## PPP1R8, FHA domain-containing protein in Cavia porcellus

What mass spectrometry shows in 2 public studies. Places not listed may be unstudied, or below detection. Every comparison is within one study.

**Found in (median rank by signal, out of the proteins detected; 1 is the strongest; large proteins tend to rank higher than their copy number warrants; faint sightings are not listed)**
  retina; no. 1600 of 6600 (1 study)
  sclera; no. 3100 of 6100 (1 study)
  choroid; no. 3500 of 6700 (1 study)

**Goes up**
  left ventricle free wall of guinea pig hearts | aortic constriction plus isoproterenol heart failure vs sham control | 1.3× (n=4)